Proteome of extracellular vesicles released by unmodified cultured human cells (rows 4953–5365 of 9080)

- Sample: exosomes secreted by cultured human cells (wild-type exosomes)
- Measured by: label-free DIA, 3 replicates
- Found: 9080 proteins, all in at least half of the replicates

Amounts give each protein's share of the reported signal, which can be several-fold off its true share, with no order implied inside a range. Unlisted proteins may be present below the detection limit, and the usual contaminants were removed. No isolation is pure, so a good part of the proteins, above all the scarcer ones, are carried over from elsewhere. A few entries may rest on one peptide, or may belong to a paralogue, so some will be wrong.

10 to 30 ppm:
- APEX2 [Q9UBZ4] [known location: nucleus and cytoplasm]
- ARHGAP39 [Q9C0H5] [known location: nucleus]
- BAG3 [O95817] [known location: nucleus and cytoplasm]
- BIN1 [O00499] [known location: nucleus and cytoplasm]
- BNIP1 [Q12981] [known location: endoplasmic reticulum and mitochondrion]
- CA12 [O43570] [known location: membrane and cell membrane]
- CAMK1D [Q8IU85] [known location: cytoplasm and nucleus]
- CDK11A [Q9UQ88] [known location: cytoplasm and nucleus]
- CTDSP2 [O14595] [known location: nucleus]
- DCBLD1 [Q8N8Z6] [known location: membrane]
- DDX42 [Q86XP3] [known location: cytoplasm and nucleus]
- DDX60 [Q8IY21] [known location: cytoplasm]
- DEPDC5 [O75140] [known location: lysosome and cytoplasm]
- DNAAF3 [Q8N9W5] [known location: cytoplasm and dynein axonemal particle]
- EFR3B [Q9Y2G0] [known location: cell membrane and cytoplasm]
- ENY2 [Q9NPA8] [known location: nucleus and nucleoplasm]
- FAM20B [O75063] [known location: Golgi]
- FBXO44 [Q9H4M3]
- FLCN [Q8NFG4] [known location: lysosome and cytoplasm]
- FNDC10 [F2Z333] [known location: membrane]
- FSTL5 [Q8N475] [known location: secreted]
- GFRA3 [O60609] [known location: cell membrane]
- GOLPH3L [Q9H4A5] [known location: Golgi]
- HHIP [Q96QV1] [known location: cell membrane and secreted]
- IER3IP1 [Q9Y5U9] [known location: endoplasmic reticulum]
- IGF2 [P01344] [known location: secreted]
- ISY1 [Q9ULR0] [known location: nucleus]
- KAT7 [O95251] [known location: nucleus and chromosome]
- KIF18B [Q86Y91] [known location: nucleus and cytoplasm]
- LRRC3 [Q9BY71] [known location: membrane]
- LRRC4B [Q9NT99] [known location: membrane and presynaptic cell membrane]
- LZTS2 [Q9BRK4] [known location: cytoplasm and cytoskeleton]
- MDP1 [Q86V88]
- MYSM1 [Q5VVJ2] [known location: nucleus and cytoplasm]
- NOL11 [Q9H8H0] [known location: nucleus and nucleolus]
- OFD1 [O75665] [known location: cytoplasm and cytoskeleton]
- PDPR [Q8NCN5] [known location: mitochondrion]
- POFUT1 [Q9H488] [known location: endoplasmic reticulum]
- POLR2J [P52435] [known location: nucleus]
- PPP2R5A [Q15172] [known location: cytoplasm and nucleus]
- PROK2 [Q9HC23] [known location: secreted]
- PROSER1 [Q86XN7]
- PROSER3 [Q2NL68] [known location: cytoplasm and cytoskeleton]
- PTER [Q96BW5] [known location: cytoplasm and cytosol]
- RAD1 [O60671] [known location: nucleus]
- RASA3 [Q14644] [known location: cell membrane]
- RBM15 [Q96T37] [known location: nucleus and nucleoplasm]
- RNF8 [O76064] [known location: nucleus and cytoplasm]
- SCAPER [Q9BY12] [known location: endoplasmic reticulum and nucleus]
- SENP7 [Q9BQF6] [known location: cytoplasm]
- SINHCAF [Q9NP50] [known location: nucleus]
- SKA1 [Q96BD8] [known location: cytoplasm and cytoskeleton]
- SNRNP27 [Q8WVK2] [known location: nucleus]
- SPECC1L [Q69YQ0] [known location: cytoplasm and cytoskeleton]
- STRADA [Q7RTN6] [known location: nucleus and cytoplasm]
- TAF12 [Q16514] [known location: nucleus]
- TARS2 [Q9BW92] [known location: mitochondrion]
- THSD1 [Q9NS62] [known location: endosome membrane and cell junction]
- TIGAR [Q9NQ88] [known location: cytoplasm and nucleus]
- TM2D3 [Q9BRN9] [known location: membrane]
- TMEM59 [Q9BXS4] [known location: late endosome membrane and lysosome]
- TNS3 [Q68CZ2] [known location: cell junction and focal adhesion]
- UBQLN2 [Q9UHD9] [known location: cytoplasm and nucleus]
- UBR3 [Q6ZT12] [known location: membrane]
- UCK1 [Q9HA47]
- UNC5C [O95185] [known location: cell membrane and cell surface]
- USP46 [P62068] [known location: cytoplasm]
- WAC [Q9BTA9] [known location: nucleus]
- ZNF195 [O14628] [known location: nucleus]
- ZNF451 [Q9Y4E5] [known location: nucleus and pml body]
- ZNF579 [Q8NAF0] [known location: nucleus]

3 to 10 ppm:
- A4GALT [Q9NPC4] [known location: Golgi]
- ABCB1 [P08183] [known location: cell membrane and apical cell membrane]
- ABCD3 [P28288] [known location: peroxisome]
- ABHD5 [Q8WTS1] [known location: cytoplasm and lipid droplet]
- ADAM22 [Q9P0K1] [known location: cell membrane and cell projection]
- ADAMTS9 [Q9P2N4] [known location: secreted and extracellular space]
- AGFG1 [P52594] [known location: nucleus and cytoplasmic vesicle]
- AKAP1 [Q92667] [known location: mitochondrion]
- AKIRIN2 [Q53H80] [known location: nucleus and cytoplasm]
- ALKBH3 [Q96Q83] [known location: nucleus and cytoplasm]
- AMPH [P49418] [known location: cytoplasmic vesicle and secretory vesicle]
- ANKMY2 [Q8IV38] [known location: cell projection and cilium]
- ANKRD16 [Q6P6B7] [known location: cytoplasm and nucleus]
- ANKRD49 [Q8WVL7] [known location: nucleus]
- ANTXR2 [P58335] [known location: cell membrane and endoplasmic reticulum]
- APLF [Q8IW19] [known location: nucleus and chromosome]
- APOBEC3F [Q8IUX4] [known location: cytoplasm and p-body]
- ARHGAP26 [Q9UNA1] [known location: endosome membrane and cytoplasm]
- ARHGAP32 [A7KAX9] [known location: postsynaptic density and cell projection]
- ARID4A [P29374] [known location: nucleus]
- ARL14EP [Q8N8R7] [known location: cytoplasm]
- ARMC5 [Q96C12] [known location: nucleus and chromosome]
- ART5 [Q96L15] [known location: secreted]
- AS3MT [Q9HBK9] [known location: cytoplasm and cytosol]
- ASB3 [Q9Y575] [known location: cytoplasm]
- ASS1 [P00966] [known location: cytoplasm and cytosol]
- ATF3 [P18847] [known location: nucleus]
- BACH1 [O14867] [known location: nucleus]
- BBS4 [Q96RK4] [known location: cytoplasm and cytoskeleton]
- BBS5 [Q8N3I7] [known location: cell projection and cilium membrane]
- BCAS4 [Q8TDM0] [known location: cytoplasm]
- BLTP1 [Q2LD37] [known location: cell membrane and endoplasmic reticulum]
- BPNT2 [Q9NX62] [known location: Golgi]
- BRAP [Q7Z569] [known location: cytoplasm]
- BRCA2 [P51587] [known location: nucleus and cytoplasm]
- BRIP1 [Q9BX63] [known location: nucleus and cytoplasm]
- C15orf39 [Q6ZRI6]
- C1GALT1C1 [Q96EU7] [known location: membrane]
- C3orf38 [Q5JPI3]
- C5orf22 [Q49AR2]
- C6orf120 [Q7Z4R8] [known location: secreted]
- CALCB [P10092] [known location: secreted]
- CAMK2B [Q13554] [known location: cytoplasm and cytoskeleton]
- CAMKK1 [Q8N5S9] [known location: cytoplasm and nucleus]
- CAPN15 [O75808]
- CBLL1 [Q75N03] [known location: nucleus and nucleoplasm]
- CD70 [P32970] [known location: cell membrane]
- CDC37L1 [Q7L3B6] [known location: cytoplasm]
- CDCA8 [Q53HL2] [known location: nucleus and nucleolus]
- CDH1 [P12830] [known location: cell junction and adherens junction]
- CDK17 [Q00537]
- CDKAL1 [Q5VV42] [known location: endoplasmic reticulum]
- CELSR3 [Q9NYQ7] [known location: cell membrane]
- CENPI [Q92674] [known location: nucleus and chromosome]
- CEP131 [Q9UPN4] [known location: cytoplasm and cytoskeleton]
- CEP290 [O15078] [known location: cytoplasm and cytoskeleton]
- CIAO2B [Q9Y3D0] [known location: nucleus and cytoplasm]
- CIAO3 [Q9H6Q4]
- CLEC16A [Q2KHT3] [known location: endosome membrane and lysosome]
- CNOT4 [O95628] [known location: cytoplasm and nucleus]
- COLEC12 [Q5KU26] [known location: membrane]
- COX7C [P15954] [known location: mitochondrion]
- CPEB2 [Q7Z5Q1] [known location: cytoplasm]
- CRTAC1 [Q9NQ79] [known location: secreted and extracellular space]
- CTDSP1 [Q9GZU7] [known location: nucleus]
- CTDSPL2 [Q05D32]
- CZIB [Q9NWV4]
- DAXX [Q9UER7] [known location: cytoplasm and nucleus]
- DCAF13 [Q9NV06] [known location: nucleus and nucleolus]
- DCTN6 [O00399] [known location: cytoplasm and cytoskeleton]
- DDX11 [Q96FC9] [known location: nucleus and nucleolus]
- DDX51 [Q8N8A6] [known location: nucleus and nucleolus]
- DECR1 [Q16698] [known location: mitochondrion]
- DENND4B [O75064] [known location: Golgi]
- DGCR2 [P98153] [known location: membrane]
- DHRS4 [Q9BTZ2] [known location: peroxisome and nucleus]
- DHRS7 [Q9Y394] [known location: endoplasmic reticulum]
- DLG3 [Q92796]
- DMWD [Q09019] [known location: cytoplasm and nucleus]
- DNA2 [P51530] [known location: nucleus and mitochondrion]
- DNAJC6 [O75061] [known location: cytoplasmic vesicle and clathrin-coated vesicle]
- DR1 [Q01658] [known location: nucleus]
- DUSP14 [O95147]
- DVL2 [O14641] [known location: cell membrane and cytoplasm]
- EDF1 [O60869] [known location: cytoplasm and nucleus]
- EEPD1 [Q7L9B9]
- ENSA [O43768] [known location: cytoplasm]
- EPG5 [Q9HCE0] [known location: cytoplasm and perinuclear region]
- EPHA4 [P54764] [known location: cell membrane and cell projection]
- EPHB3 [P54753] [known location: cell membrane and cell projection]
- EPN3 [Q9H201] [known location: cytoplasm and perinuclear region]
- ERGIC2 [Q96RQ1] [known location: endoplasmic reticulum and Golgi]
- ETV3 [P41162] [known location: nucleus]
- F2R [P25116] [known location: cell membrane]
- FAM168A [Q92567]
- FAM171A1 [Q5VUB5] [known location: cell membrane]
- FAM193A [P78312]
- FASTK [Q14296] [known location: mitochondrion]
- FBXL3 [Q9UKT7] [known location: nucleus and cytoplasm]
- FBXO42 [Q6P3S6]
- FCHSD2 [O94868] [known location: cytoplasm and cell junction]
- FIRRM [Q9NSG2] [known location: chromosome and centromere]
- FNBP1L [Q5T0N5] [known location: cytoplasm and cytoskeleton]
- FNIP2 [Q9P278] [known location: lysosome and cytoplasm]
- FOXP4 [Q8IVH2] [known location: nucleus]
- FSD1 [Q9BTV5] [known location: cytoplasm and cytoskeleton]
- FST [P19883] [known location: secreted and nucleus]
- GALNT13 [Q8IUC8] [known location: Golgi]
- GATD1 [Q8NB37] [known location: secreted and early endosome]
- GFM1 [Q96RP9] [known location: mitochondrion]
- GNPTG [Q9UJJ9] [known location: secreted and Golgi]
- GOLGA1 [Q92805] [known location: Golgi and cytoplasmic vesicle]
- GREB1 [Q4ZG55] [known location: membrane]
- GUSB [P08236] [known location: lysosome]
- HACE1 [Q8IYU2] [known location: Golgi and cytoplasm]
- HACL1 [Q9UJ83] [known location: peroxisome]
- HDGFL2 [Q7Z4V5] [known location: nucleus and cytoplasm]
- HINT1 [P49773] [known location: cytoplasm and nucleus]
- HUS1 [O60921] [known location: nucleus and cytoplasm]
- IFIT3 [O14879] [known location: cytoplasm and mitochondrion]
- IFT88 [Q13099] [known location: cytoplasm and cytoskeleton]
- IL4I1 [Q96RQ9] [known location: secreted and lysosome]
- IRX6 [P78412] [known location: nucleus]
- ITIH5 [Q86UX2] [known location: secreted]
- KAT2A [Q92830] [known location: nucleus and chromosome]
- KDM4B [O94953] [known location: nucleus]
- KDM5B [Q9UGL1] [known location: nucleus]
- KLHDC3 [Q9BQ90] [known location: cytoplasm]
- KLHDC4 [Q8TBB5]
- KRI1 [Q8N9T8]
- LCMT2 [O60294]
- LHFPL6 [Q9Y693] [known location: membrane]
- LLPH [Q9BRT6] [known location: nucleus and nucleolus]
- LMLN [Q96KR4] [known location: cytoplasm and lipid droplet]
- LMNA [P02545] [known location: nucleus and nucleoplasm]
- LMTK2 [Q8IWU2] [known location: membrane]
- LRRC8C [Q8TDW0] [known location: cell membrane and endoplasmic reticulum]
- LRRFIP2 [Q9Y608]
- LSM1 [O15116] [known location: cytoplasm and p-body]
- LSM12 [Q3MHD2] [known location: cytoplasm]
- LYPD6 [Q86Y78] [known location: secreted and cytoplasm]
- M6PR [P20645] [known location: lysosome]
- MAP3K21 [Q5TCX8]
- MCM3AP [O60318] [known location: nucleus and nuclear pore complex]
- MED15 [Q96RN5] [known location: cytoplasm and nucleus]
- METTL26 [Q96S19]
- METTL2A [Q96IZ6] [known location: cytoplasm]
- MFSD8 [Q8NHS3] [known location: endosome membrane and lysosome]
- MLF1 [P58340] [known location: cytoplasm and nucleus]
- MMADHC [Q9H3L0] [known location: cytoplasm and mitochondrion]
- MMUT [P22033] [known location: mitochondrion and cytoplasm]
- MORC2 [Q9Y6X9] [known location: nucleus and cytoplasm]
- MRC2 [Q9UBG0] [known location: membrane]
- MRPL13 [Q9BYD1] [known location: mitochondrion]
- MRPL17 [Q9NRX2] [known location: mitochondrion]
- MRPL3 [P09001] [known location: mitochondrion]
- MRPS34 [P82930] [known location: mitochondrion]
- MRPS35 [P82673] [known location: mitochondrion]
- MT-CO2 [P00403] [known location: mitochondrion]
- MYO9A [B2RTY4] [known location: membrane and cytoplasm]
- MYORG [Q6NSJ0] [known location: nucleus and endoplasmic reticulum]
- NAA38 [Q9BRA0] [known location: cytoplasm and nucleus]
- NAV1 [Q8NEY1] [known location: cytoplasm and cytoskeleton]
- NCAM2 [O15394] [known location: cell membrane]
- NCBP3 [Q53F19] [known location: nucleus and cytoplasm]
- NCS1 [P62166] [known location: Golgi and postsynaptic density]
- NGDN [Q8NEJ9] [known location: nucleus and nucleolus]
- NOC2L [Q9Y3T9] [known location: nucleus and nucleoplasm]
- NOCT [Q9UK39] [known location: cytoplasm and nucleus]
- NQO2 [P16083] [known location: cytoplasm]
- NT5C3B [Q969T7] [known location: cytoplasm]
- NT5DC2 [Q9H857] [known location: cytoplasm]
- NTN4 [Q9HB63] [known location: secreted and extracellular space]
- NUFIP1 [Q9UHK0] [known location: nucleus]
- NXPE3 [Q969Y0] [known location: secreted]
- OTOF [Q9HC10] [known location: cytoplasmic vesicle and secretory vesicle]
- OTUB2 [Q96DC9]
- OTUD5 [Q96G74] [known location: nucleus]
- OXR1 [Q8N573] [known location: mitochondrion]
- P2RX4 [Q99571] [known location: cell membrane and lysosome]
- PALM [O75781] [known location: cell membrane and cell projection]
- PCCA [P05165] [known location: mitochondrion]
- PCK2 [Q16822] [known location: mitochondrion]
- PCLAF [Q15004] [known location: nucleus and cytoplasm]
- PDE5A [O76074]
- PDE6B [P35913] [known location: membrane and cell projection]
- PER1 [O15534] [known location: nucleus and cytoplasm]
- PET100 [P0DJ07] [known location: membrane and mitochondrion]
- PGBD1 [Q96JS3]
- PHLPP1 [O60346] [known location: cytoplasm and membrane]
- PHLPP2 [Q6ZVD8] [known location: cytoplasm and membrane]
- PIAS2 [O75928] [known location: nucleus and pml body]
- PIP5K1C [O60331] [known location: cell membrane and endomembrane system]
- PIR [O00625] [known location: nucleus and cytoplasm]
- PLEKHO1 [Q53GL0] [known location: cell membrane and nucleus]
- PLXNA2 [O75051] [known location: cell membrane]
- PLXNA3 [P51805] [known location: cell membrane]
- PLXNA4 [Q9HCM2] [known location: cell membrane]
- PLXNB1 [O43157] [known location: cell membrane and secreted]
- PMPCA [Q10713] [known location: mitochondrion]
- PNPLA2 [Q96AD5] [known location: lipid droplet and cell membrane]
- POLR1E [Q9GZS1] [known location: nucleus and nucleolus]
- POLR2I [P36954] [known location: nucleus and nucleolus]
- POP7 [O75817] [known location: nucleus and nucleolus]
- PPP4R4 [Q6NUP7] [known location: cytoplasm]
- PRC1 [O43663] [known location: nucleus and cytoplasm]
- PREX2 [Q70Z35]
- PRF1 [P14222] [known location: cytolytic granule and secreted]
- PRKCH [P24723] [known location: cytoplasm]
- PRR14 [Q9BWN1] [known location: chromosome and nucleus]
- PRR5 [P85299]
- PSMB11 [A5LHX3] [known location: cytoplasm and nucleus]
- PSTPIP2 [Q9H939] [known location: cytoplasm and membrane]
- PTEN [P60484] [known location: cytoplasm and nucleus]
- PTMS [P20962]
- PTP4A1 [Q93096] [known location: cell membrane and early endosome]
- PTPN3 [P26045] [known location: cell membrane and cytoplasm]
- QPCTL [Q9NXS2] [known location: Golgi]
- RANBP17 [Q9H2T7] [known location: cytoplasm and nucleus]
- RAP1GAP [P47736] [known location: Golgi]
- RAVER2 [Q9HCJ3] [known location: nucleus and cytoplasm]
- RBBP9 [O75884]
- RBL1 [P28749] [known location: nucleus]
- RBM4 [Q9BWF3] [known location: nucleus and nucleolus]
- RDH11 [Q8TC12] [known location: endoplasmic reticulum]
- RENBP [P51606]
- REXO5 [Q96IC2]
- RGSL1 [A5PLK6] [known location: membrane]
- RIGI [O95786] [known location: cytoplasm and cell projection]
- RILPL1 [Q5EBL4] [known location: cytoplasm and cytosol]
- RIPK4 [P57078] [known location: cytoplasm and membrane]
- RNF113A [O15541] [known location: nucleus]
- RNF181 [Q9P0P0]
- RNPS1 [Q15287] [known location: nucleus and cytoplasm]
- ROGDI [Q9GZN7] [known location: nucleus and presynapse]
- ROR1 [Q01973] [known location: membrane and cell projection]
- ROR2 [Q01974] [known location: cell membrane]
- RPF2 [Q9H7B2] [known location: nucleus and nucleolus]
- RPS6KC1 [Q96S38] [known location: cytoplasm and membrane]
- RRAS [P10301] [known location: cell membrane]
- RRP1B [Q14684] [known location: nucleus and nucleolus]
- RSBN1 [Q5VWQ0] [known location: nucleus]
- RTF2 [Q9BY42] [known location: chromosome]
- RTN2 [O75298] [known location: endoplasmic reticulum and sarcoplasmic reticulum membrane]
- RTN4R [Q9BZR6] [known location: cell membrane and membrane raft]
- S1PR2 [O95136] [known location: cell membrane]
- SAMD1 [Q6SPF0] [known location: nucleus and chromosome]
- SASH1 [O94885] [known location: cytoplasm]
- SCARF2 [Q96GP6] [known location: membrane]
- SCUBE1 [Q8IWY4] [known location: secreted and cell membrane]
- SF3B5 [Q9BWJ5] [known location: nucleus]
- SFXN2 [Q96NB2] [known location: mitochondrion]
- SGF29 [Q96ES7] [known location: nucleus]
- SH3BGRL [O75368] [known location: cytoplasm and cytosol]
- SH3BGRL3 [Q9H299] [known location: cytoplasm and cytosol]
- SHLD3 [Q6ZNX1] [known location: chromosome]
- SIKE1 [Q9BRV8] [known location: cytoplasm]
- SIRT5 [Q9NXA8] [known location: mitochondrion and cytoplasm]
- SIRT6 [Q8N6T7] [known location: nucleus and chromosome]
- SLC12A7 [Q9Y666] [known location: cell membrane]
- SLC16A10 [Q8TF71] [known location: cell membrane and basolateral cell membrane]
- SLC20A1 [Q8WUM9] [known location: cell membrane]
- SLC25A24 [Q6NUK1] [known location: mitochondrion]
- SLC35A2 [P78381] [known location: endoplasmic reticulum and Golgi]
- SLC38A2 [Q96QD8] [known location: cell membrane]
- SLC38A3 [Q99624] [known location: cell membrane and basolateral cell membrane]
- SLC44A5 [Q8NCS7] [known location: cell membrane]
- SLC4A4 [Q9Y6R1] [known location: basolateral cell membrane and cell membrane]
- SLC6A6 [P31641] [known location: cell membrane]
- SLC9A6 [Q92581] [known location: endosome membrane and recycling endosome membrane]
- SMAD3 [P84022] [known location: cytoplasm and nucleus]
- SMUG1 [Q53HV7] [known location: nucleus]
- SMYD2 [Q9NRG4] [known location: cytoplasm and cytosol]
- SNAP47 [Q5SQN1] [known location: endomembrane system and cytoplasm]
- SPCS3 [P61009] [known location: endoplasmic reticulum]
- SPICE1 [Q8N0Z3] [known location: cytoplasm and cytoskeleton]
- SPTA1 [P02549] [known location: cytoplasm and cytoskeleton]
- SRPX2 [O60687] [known location: secreted and cytoplasm]
- SS18L2 [Q9UHA2]
- SSR4 [P51571] [known location: endoplasmic reticulum]
- ST3GAL6 [Q9Y274] [known location: Golgi]
- STAG1 [Q8WVM7] [known location: nucleus and chromosome]
- STK11IP [Q8N1F8] [known location: cytoplasm]
- SURF6 [O75683] [known location: nucleus and nucleoplasm]
- SUZ12 [Q15022] [known location: nucleus]
- SYNJ2 [O15056] [known location: cytoplasm and cell membrane]
- TADA2A [O75478] [known location: nucleus and chromosome]
- TAF1C [Q15572] [known location: nucleus and nucleolus]
- TANK [Q92844] [known location: cytoplasm]
- TBC1D16 [Q8TBP0]
- TBCEL [Q5QJ74] [known location: cytoplasm and cytoskeleton]
- TBP [P20226] [known location: nucleus]
- TBPL1 [P62380] [known location: cytoplasm and nucleus]
- TBXA2R [P21731] [known location: cell membrane]
- TDRD3 [Q9H7E2] [known location: cytoplasm and nucleus]
- TEX30 [Q5JUR7]
- THEMIS2 [Q5TEJ8] [known location: nucleus and cytoplasm]
- THOC5 [Q13769] [known location: nucleus and cytoplasm]
- THTPA [Q9BU02] [known location: cytoplasm]
- TIMM13 [Q9Y5L4] [known location: mitochondrion]
- TMED7 [Q9Y3B3] [known location: endoplasmic reticulum and Golgi]
- TMEM132A [Q24JP5] [known location: Golgi and endoplasmic reticulum]
- TMEM184B [Q9Y519] [known location: membrane]
- TMEM63B [Q5T3F8] [known location: cell membrane and endoplasmic reticulum]
- TMEM87A [Q8NBN3] [known location: cell membrane and Golgi]
- TMT1A [Q9H8H3] [known location: lipid droplet and endoplasmic reticulum]
- TP53I3 [Q53FA7]
- TPGS1 [Q6ZTW0] [known location: cytoplasm and cytoskeleton]
- TRIM2 [Q9C040] [known location: cytoplasm]
- TRIM36 [Q9NQ86] [known location: cytoplasm and cytoplasmic vesicle]
- TRIM9 [Q9C026] [known location: cytoplasm and cell projection]
- TRIOBP [Q9H2D6] [known location: nucleus and cytoplasm]
- TRIP6 [Q15654] [known location: cytoplasm and cytoskeleton]
- TROAP [Q12815] [known location: cytoplasm]
- TRPT1 [Q86TN4]
- TSR2 [Q969E8]
- TTC39C [Q8N584]
- TTLL11 [Q8NHH1] [known location: cytoplasm and cytoskeleton]
- UACA [Q9BZF9] [known location: nucleus and cytoplasm]
- UBTF [P17480] [known location: nucleus and nucleolus]
- UCHL3 [P15374] [known location: cytoplasm]
- UFC1 [Q9Y3C8]
- UPP1 [Q16831]
- USP21 [Q9UK80] [known location: cytoplasm and nucleus]
- USP6NL [Q92738] [known location: Golgi and cytoplasmic vesicle]
- UTP14A [Q9BVJ6] [known location: nucleus and nucleolus]
- UTP23 [Q9BRU9] [known location: nucleus and nucleolus]
- VLDLR [P98155] [known location: cell membrane and membrane]
- VPS13A [Q96RL7] [known location: mitochondrion and endoplasmic reticulum]
- WDR33 [Q9C0J8] [known location: nucleus]
- XPR1 [Q9UBH6] [known location: cell membrane]
- YIF1B [Q5BJH7] [known location: endoplasmic reticulum and Golgi]
- YY1AP1 [Q9H869] [known location: cytoplasm and nucleus]
- ZFAND1 [Q8TCF1] [known location: cytoplasm and stress granule]
- ZFAND2B [Q8WV99] [known location: endoplasmic reticulum]
- ZKSCAN1 [P17029] [known location: nucleus]
- ZNF106 [Q9H2Y7] [known location: nucleus and nucleolus]
- ZNF28 [P17035] [known location: nucleus]
- ZNF318 [Q5VUA4] [known location: nucleus]
- ZNF430 [Q9H8G1] [known location: nucleus]
- ZYX [Q15942] [known location: cytoplasm and cytoskeleton]
- ZZZ3 [Q8IYH5] [known location: nucleus]